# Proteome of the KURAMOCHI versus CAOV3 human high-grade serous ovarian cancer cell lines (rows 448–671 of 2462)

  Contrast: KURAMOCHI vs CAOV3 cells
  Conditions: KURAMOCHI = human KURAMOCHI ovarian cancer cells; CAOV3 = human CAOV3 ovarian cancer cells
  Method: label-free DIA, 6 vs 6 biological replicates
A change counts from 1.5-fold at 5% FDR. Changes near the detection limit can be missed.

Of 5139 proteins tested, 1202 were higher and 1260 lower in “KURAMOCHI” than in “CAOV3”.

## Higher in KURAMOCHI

| gene | description | fold | same direction in |
| --- | --- | --- | --- |
| PFKL | ATP-dependent 6-phosphofructokinase, liver type | 4.3× | 6/6 |
| PODXL | Podocalyxin | 4.3× | 6/6 |
| ISCA1 | Iron-sulfur cluster assembly 1 homolog, mitochondrial | 4.3× | 6/6 |
| ALDH2 | Aldehyde dehydrogenase, mitochondrial | 4.3× | 6/6 |
| TPM2 | Tropomyosin beta chain | 4.3× | 6/6 |
| INTS13 | Integrator complex subunit 13 | 4.2× | 6/6 |
| PITPNA | Phosphatidylinositol transfer protein alpha isoform | 4.2× | 6/6 |
| TLN2 | Talin-2 | 4.2× | 6/6 |
| ADGRL2 | Adhesion G protein-coupled receptor L2 | 4.1× | 6/6 |
| ARHGEF40 | Rho guanine nucleotide exchange factor 40 | 4.1× | 6/6 |
| NCOA7 | Nuclear receptor coactivator 7 | 4.1× | 6/6 |
| AFAP1L2 | Actin filament-associated protein 1-like 2 | 4.1× | 6/6 |
| VASP | Vasodilator-stimulated phosphoprotein | 4.1× | 6/6 |
| SMYD3 | Histone-lysine N-methyltransferase SMYD3 | 4.1× | 6/6 |
| CD59 | CD59 glycoprotein | 4.1× | 6/6 |
| KDELR1 | ER lumen protein-retaining receptor 1 | 4× | 6/6 |
| IGF2BP3 | Insulin-like growth factor 2 mRNA-binding protein 3 | 4× | 6/6 |
| GLIPR2 | Golgi-associated plant pathogenesis-related protein 1 | 4× | 6/6 |
| GFUS | GDP-L-fucose synthase | 4× | 6/6 |
| HMGCL | Hydroxymethylglutaryl-CoA lyase, mitochondrial | 4× | 6/6 |
| ANXA4 | Annexin A4 | 4× | 6/6 |
| EML2 | Echinoderm microtubule-associated protein-like 2 | 4× | 6/6 |
| COL18A1 | Collagen alpha-1(XVIII) chain | 4× | 6/6 |
| B3GLCT | Beta-1,3-glucosyltransferase | 4× | 6/6 |
| NRAS/KRAS | GTPase NRas | 4× | 6/6 |
| MGME1 | Mitochondrial genome maintenance exonuclease 1 | 4× | 6/6 |
| SRPK1 | SRSF protein kinase 1 | 4× | 6/6 |
| SPARC | SPARC | 3.9× | 6/6 |
| HDGF | Hepatoma-derived growth factor | 3.9× | 6/6 |
| ENO1 | Alpha-enolase | 3.9× | 6/6 |
| RAB6B | Ras-related protein Rab-6B | 3.9× | 6/6 |
| LLGL1 | Lethal(2) giant larvae protein homolog 1 | 3.8× | 6/6 |
| GSTM2 | Glutathione S-transferase Mu 2 | 3.8× | 6/6 |
| PARD6B | Partitioning defective 6 homolog beta | 3.8× | 6/6 |
| PRDX6 | Peroxiredoxin-6 | 3.8× | 6/6 |
| STRN4 | Striatin-4 | 3.8× | 6/6 |
| GPD1L | Glycerol-3-phosphate dehydrogenase 1-like protein | 3.8× | 6/6 |
| RDX | Radixin | 3.8× | 6/6 |
| CA2 | Carbonic anhydrase 2 | 3.8× | 6/6 |
| EDEM3 | ER degradation-enhancing alpha-mannosidase-like protein 3 | 3.7× | 6/6 |
| ELMO2 | Engulfment and cell motility protein 2 | 3.7× | 6/6 |
| AMPD2 | AMP deaminase 2 | 3.7× | 6/6 |
| IFT74 | Intraflagellar transport protein 74 homolog | 3.7× | 6/6 |
| ACTN4 | Alpha-actinin-4 | 3.7× | 6/6 |
| MIPEP | Mitochondrial intermediate peptidase | 3.7× | 6/6 |
| RABEPK | Rab9 effector protein with kelch motifs | 3.7× | 6/6 |
| BDH1 | D-beta-hydroxybutyrate dehydrogenase, mitochondrial | 3.7× | 6/6 |
| ACAD8 | Isobutyryl-CoA dehydrogenase, mitochondrial | 3.7× | 6/6 |
| ASRGL1 | Isoaspartyl peptidase/L-asparaginase | 3.7× | 6/6 |
| DARS2 | Aspartate--tRNA ligase, mitochondrial | 3.7× | 6/6 |
| PADI2 | Protein-arginine deiminase type-2 | 3.6× | 4/4 |
| COL3A1 | Collagen alpha-1(III) chain | 3.6× | 6/6 |
| FERMT2 | Fermitin family homolog 2 | 3.6× | 6/6 |
| HIBADH | 3-hydroxyisobutyrate dehydrogenase, mitochondrial | 3.6× | 6/6 |
| INTS4 | Integrator complex subunit 4 | 3.6× | 4/4 |
| PYCR3 | Pyrroline-5-carboxylate reductase 3 | 3.6× | 6/6 |
| ZMYM2 | Zinc finger MYM-type protein 2 | 3.6× | 6/6 |
| NCDN | Neurochondrin | 3.6× | 6/6 |
| PLOD1 | Procollagen-lysine,2-oxoglutarate 5-dioxygenase 1 | 3.5× | 6/6 |
| KRT8 | Keratin, type II cytoskeletal 8 | 3.5× | 6/6 |
| KIRREL1 | Kin of IRRE-like protein 1 | 3.5× | 6/6 |
| CNN2 | Calponin-2 | 3.5× | 6/6 |
| CYRIB | CYFIP-related Rac1 interactor B | 3.5× | 6/6 |
| NEXN | Nexilin | 3.5× | 6/6 |
| PTK2 | Focal adhesion kinase 1 | 3.5× | 6/6 |
| AKR1A1 | Aldo-keto reductase family 1 member A1 | 3.5× | 6/6 |
| MAPRE1 | Microtubule-associated protein RP/EB family member 1 | 3.5× | 6/6 |
| ASS1 | Argininosuccinate synthase | 3.5× | 6/6 |
| DDX60 | Probable ATP-dependent RNA helicase DDX60 | 3.4× | 6/6 |
| NUCKS1 | Nuclear ubiquitous casein and cyclin-dependent kinase substrate 1 | 3.4× | 6/6 |
| COX6C | Cytochrome c oxidase subunit 6C | 3.4× | 6/6 |
| SUSD2 | Sushi domain-containing protein 2 | 3.4× | 6/6 |
| GPC4 | Glypican-4 | 3.4× | 6/6 |

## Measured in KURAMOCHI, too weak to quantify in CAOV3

| gene | protein | replicates detected |
| --- | --- | --- |
| ZNFX1 | NFX1-type zinc finger-containing protein 1 | 5/6 |
| NFIA | Nuclear factor 1 A-type | 5/6 |
| NOMO3/NOMO2 | BOS complex subunit NOMO3 | 5/6 |
| PRSS23 | Serine protease 23 | 5/6 |
| ABL2 | Tyrosine-protein kinase ABL2 | 6/6 |
| TSPO | Translocator protein | 6/6 |
| MYO10 | Unconventional myosin-X | 6/6 |
| PRXL2B | Prostamide/prostaglandin F synthase | 6/6 |
| CCDC88A | Girdin | 6/6 |
| FOXO3 | Forkhead box protein O3 | 5/6 |
| CNOT4 | CCR4-NOT transcription complex subunit 4 | 5/6 |
| CLDN1 | Claudin-1 | 5/6 |
| CCDC80 | Coiled-coil domain-containing protein 80 | 6/6 |
| HGD | Homogentisate 1,2-dioxygenase | 6/6 |
| ZC3H13 | Zinc finger CCCH domain-containing protein 13 | 5/6 |
| TRAPPC9 | Trafficking protein particle complex subunit 9 | 6/6 |
| APAF1 | Apoptotic protease-activating factor 1 | 5/6 |
| DYNC2LI1 | Cytoplasmic dynein 2 light intermediate chain 1 | 6/6 |
| CCDC9B | Coiled-coil domain-containing protein 9B | 6/6 |
| SUFU | Suppressor of fused homolog | 5/6 |
| NCOR1 | Nuclear receptor corepressor 1 | 5/6 |
| STX18 | Syntaxin-18 | 6/6 |
| AAR2 | Protein AAR2 homolog | 5/6 |
| MICOS13 | MICOS complex subunit MIC13 | 6/6 |
| POLR3E | DNA-directed RNA polymerase III subunit RPC5 | 6/6 |
| TSC1 | Hamartin | 5/6 |
| THEM4 | Acyl-coenzyme A thioesterase THEM4 | 5/6 |
| CIZ1 | Cip1-interacting zinc finger protein | 5/6 |
| MASTL | Serine/threonine-protein kinase greatwall | 6/6 |
| ARHGEF11 | Rho guanine nucleotide exchange factor 11 | 6/6 |
| LTBP1 | Latent-transforming growth factor beta-binding protein 1 | 5/6 |
| BICD1 | Protein bicaudal D homolog 1 | 5/6 |
| TAMM41 | Phosphatidate cytidylyltransferase, mitochondrial | 5/6 |
| THADA | tRNA (32-2'-O)-methyltransferase regulator THADA | 6/6 |
| FAM210B | Protein FAM210B, mitochondrial | 6/6 |
| FYN | Tyrosine-protein kinase Fyn | 5/6 |
| ARHGAP21 | Rho GTPase-activating protein 21 | 6/6 |
| EPN3 | Epsin-3 | 5/6 |

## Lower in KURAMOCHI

| gene name | description | fold | same direction in |
| --- | --- | --- | --- |
| ALG3 | Dol-P-Man:Man(5)GlcNAc(2)-PP-Dol alpha-1,3-mannosyltransferase | 4.3× | 6/6 |
| MACROH2A2 | Core histone macro-H2A.2 | 4.3× | 3/3 |
| PIP4P1 | Type 1 phosphatidylinositol 4,5-bisphosphate 4-phosphatase | 4.3× | 5/5 |
| NDUFA13 | NADH dehydrogenase [ubiquinone] 1 alpha subcomplex subunit 13 | 4.2× | 6/6 |
| CNNM3 | Metal transporter CNNM3 | 4.1× | 6/6 |
| GARS1 | Glycine--tRNA ligase | 4.1× | 6/6 |
| CTDP1 | RNA polymerase II subunit A C-terminal domain phosphatase | 4.1× | 2/2 |
| TMX2 | Thioredoxin-related transmembrane protein 2 | 4.1× | 6/6 |
| CD63 | CD63 antigen | 4.1× | 6/6 |
| NSFL1C | NSFL1 cofactor p47 | 4.1× | 6/6 |
| DCAKD | Dephospho-CoA kinase domain-containing protein | 4× | 2/2 |
| ATP6V1B2 | V-type proton ATPase subunit B, brain isoform | 4× | 6/6 |
| NUDT14 | Uridine diphosphate glucose pyrophosphatase NUDT14 | 4× | 6/6 |
| ECT2 | Protein ECT2 | 4× | 3/3 |
| ESS2 | Splicing factor ESS-2 homolog | 4× | 2/2 |
| AXL | Tyrosine-protein kinase receptor UFO | 3.9× | 4/4 |
| FASN | Fatty acid synthase | 3.9× | 6/6 |
| IFT27 | Intraflagellar transport protein 27 homolog | 3.9× | 5/5 |
| SMAD3 | Mothers against decapentaplegic homolog 3 | 3.9× | 3/3 |
| GCFC2 | Intron Large complex component GCFC2 | 3.9× | 3/3 |
| GSTO1 | Glutathione S-transferase omega-1 | 3.9× | 6/6 |
| ADGRG1 | Adhesion G-protein coupled receptor G1 | 3.9× | 6/6 |
| TMEM167A | Protein kish-A | 3.9× | 6/6 |
| LRRC1 | Leucine-rich repeat-containing protein 1 | 3.9× | 3/3 |
| PPT1 | Palmitoyl-protein thioesterase 1 | 3.9× | 6/6 |
| CD99 | CD99 antigen | 3.8× | 6/6 |
| HMGN5 | High mobility group nucleosome-binding domain-containing protein 5 | 3.8× | 2/2 |
| SDF2L1 | Stromal cell-derived factor 2-like protein 1 | 3.8× | 5/5 |
| VAMP8 | Vesicle-associated membrane protein 8 | 3.8× | 6/6 |
| CD2AP | CD2-associated protein | 3.8× | 6/6 |
| GTPBP3 | 5-taurinomethyluridine-[tRNA] synthase subunit GTPB3, mitochondrial | 3.8× | 2/2 |
| ARMCX3 | Armadillo repeat-containing X-linked protein 3 | 3.8× | 6/6 |
| CYP2S1 | Cytochrome P450 2S1 | 3.8× | 5/5 |
| GRIPAP1 | GRIP1-associated protein 1 | 3.8× | 5/5 |
| GGCT | Gamma-glutamylcyclotransferase | 3.7× | 6/6 |
| NAPRT | Nicotinate phosphoribosyltransferase | 3.7× | 6/6 |
| TIGAR | Fructose-2,6-bisphosphatase TIGAR | 3.7× | 6/6 |
| IDI1 | Isopentenyl-diphosphate Delta-isomerase 1 | 3.7× | 6/6 |
| TOR4A | Torsin-4A | 3.7× | 4/4 |
| SH2D4A | SH2 domain-containing protein 4A | 3.7× | 2/2 |
| SLC25A1 | Tricarboxylate transport protein, mitochondrial | 3.7× | 6/6 |
| KIFBP | KIF-binding protein | 3.7× | 5/5 |
| SEZ6L2 | Seizure 6-like protein 2 | 3.6× | 2/2 |
| LANCL2 | LanC-like protein 2 | 3.6× | 6/6 |
| PCDH1 | Protocadherin-1 | 3.6× | 5/5 |
| EMG1 | Ribosomal RNA small subunit methyltransferase NEP1 | 3.6× | 6/6 |
| NUCB1 | Nucleobindin-1 | 3.6× | 6/6 |
| PHGDH | D-3-phosphoglycerate dehydrogenase | 3.6× | 6/6 |
| PTGR1 | Prostaglandin reductase 1 | 3.6× | 6/6 |
| ENO2 | Gamma-enolase | 3.6× | 6/6 |
| CBS | Cystathionine beta-synthase | 3.6× | 6/6 |
| DDX47 | Probable ATP-dependent RNA helicase DDX47 | 3.6× | 6/6 |
| HSD17B11 | Estradiol 17-beta-dehydrogenase 11 | 3.6× | 6/6 |
| UBR7 | Putative E3 ubiquitin-protein ligase UBR7 | 3.6× | 3/3 |
| WBP2 | WW domain-binding protein 2 | 3.6× | 6/6 |
| LSR | Lipolysis-stimulated lipoprotein receptor | 3.6× | 6/6 |
| PRKAR1A | cAMP-dependent protein kinase type I-alpha regulatory subunit | 3.6× | 6/6 |
| NF2 | Merlin | 3.6× | 5/5 |
| SNAP29 | Synaptosomal-associated protein 29 | 3.6× | 6/6 |
| PRPSAP1 | Phosphoribosyl pyrophosphate synthase-associated protein 1 | 3.6× | 6/6 |
| PNPLA6 | Patatin-like phospholipase domain-containing protein 6 | 3.6× | 6/6 |
| LRRC20 | Leucine-rich repeat-containing protein 20 | 3.6× | 3/3 |
| DDT | D-dopachrome decarboxylase | 3.6× | 6/6 |
| GLA | Alpha-galactosidase A | 3.6× | 6/6 |
| FKBP4 | Peptidyl-prolyl cis-trans isomerase FKBP4 | 3.5× | 6/6 |
| ITGA3 | Integrin alpha-3 | 3.5× | 6/6 |
| BCAR3 | Breast cancer anti-estrogen resistance protein 3 | 3.5× | 6/6 |
| GINS2 | DNA replication complex GINS protein PSF2 | 3.5× | 2/2 |
| RAB21 | Ras-related protein Rab-21 | 3.5× | 6/6 |
| PARG | Poly(ADP-ribose) glycohydrolase | 3.5× | 2/2 |
| DCXR | L-xylulose reductase | 3.5× | 6/6 |
| GGH | Gamma-glutamyl hydrolase | 3.5× | 6/6 |
| AKAP10 | A-kinase anchor protein 10, mitochondrial | 3.5× | 6/6 |
| UFD1 | Ubiquitin recognition factor in ER-associated degradation protein 1 | 3.5× | 6/6 |
| PI4KA | Phosphatidylinositol 4-kinase alpha | 3.5× | 6/6 |

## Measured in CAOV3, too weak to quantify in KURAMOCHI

| gene | protein | replicates detected |
| --- | --- | --- |
| IFNGR1 | Interferon gamma receptor 1 | 5/6 |
| SLC39A4 | Zinc transporter ZIP4 | 6/6 |
| CTSH | Pro-cathepsin H | 5/6 |
| BAG1 | BAG family molecular chaperone regulator 1 | 5/6 |
| PROSER2 | Proline and serine-rich protein 2 | 6/6 |
| CYP4F11 | Cytochrome P450 4F11 | 6/6 |
| SYTL3 | Synaptotagmin-like protein 3 | 6/6 |
| CCND3 | G1/S-specific cyclin-D3 | 5/6 |
| ULBP2 | UL16-binding protein 2 | 6/6 |
| CASP4 | Caspase-4 | 5/6 |
| TFCP2 | Alpha-globin transcription factor CP2 | 5/6 |
| SERPINE1 | Plasminogen activator inhibitor 1 | 5/6 |
| MADD | MAP kinase-activating death domain protein | 5/6 |
| SLC39A14 | Metal cation symporter ZIP14 | 6/6 |
| CCDC86 | Coiled-coil domain-containing protein 86 | 6/6 |
| PLAAT3 | Phospholipase A and acyltransferase 3 | 5/6 |
| PHLDA1 | Pleckstrin homology-like domain family A member 1 | 6/6 |
| LONP2 | Lon protease homolog 2, peroxisomal | 5/6 |
| PTP4A1 | Protein tyrosine phosphatase type IVA 1 | 6/6 |
| PSMB10 | Proteasome subunit beta type-10 | 6/6 |
| RTN1 | Reticulon-1 | 6/6 |
| COBL | Protein cordon-bleu | 6/6 |
| SARM1 | NAD(+) hydrolase SARM1 | 6/6 |
| DOP1B | Protein DOP1B | 5/6 |
| PLCB4 | 1-phosphatidylinositol 4,5-bisphosphate phosphodiesterase beta-4 | 5/6 |
| CRTC1 | CREB-regulated transcription coactivator 1 | 5/6 |
| GPR39 | G-protein coupled receptor 39 | 6/6 |
| HID1 | Protein HID1 | 6/6 |
| KLHDC4 | Kelch domain-containing protein 4 | 5/6 |
| MFSD6 | Major facilitator superfamily domain-containing protein 6 | 6/6 |
| TCF20 | Transcription factor 20 | 5/6 |
| TJP3 | Tight junction protein ZO-3 | 6/6 |
| MT2A | Metallothionein-2 | 5/6 |
| CXCR4 | C-X-C chemokine receptor type 4 | 6/6 |
| TNS4 | Tensin-4 | 6/6 |
| TFPI2 | Tissue factor pathway inhibitor 2 | 5/6 |
| PRR11 | Proline-rich protein 11 | 5/6 |
| RRP36 | Ribosomal RNA processing protein 36 homolog | 5/6 |